Trypanosoma cruzi TCDM_06643 (Flagellar attachment zone protein 1 conserved domain-containing protein)

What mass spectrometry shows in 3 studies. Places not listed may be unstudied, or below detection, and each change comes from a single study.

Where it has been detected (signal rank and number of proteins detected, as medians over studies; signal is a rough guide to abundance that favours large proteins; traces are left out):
- cultured cells | rank 1000 of 3200 (3 studies, 550 to 1100)
- cultured cells (Trypanosoma cruzi with Rattus norvegicus) | rank 1300 of 3100 (1 study)

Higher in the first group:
- metacyclic trypomastigotes vs epimastigotes, in Trypanosoma cruzi Sylvio X10 metacyclic trypomastigotes purified from culture vs Trypanosoma cruzi Sylvio X10 epimastigotes from axenic culture: 1.7x (n=4)
- cell-derived trypomastigotes vs epimastigotes, in Trypanosoma cruzi Sylvio X10 cell culture-derived trypomastigotes from infected H9-C2 cardiomyocyte cultures vs Trypanosoma cruzi Sylvio X10 epimastigotes from axenic culture: 1.5x (n=4)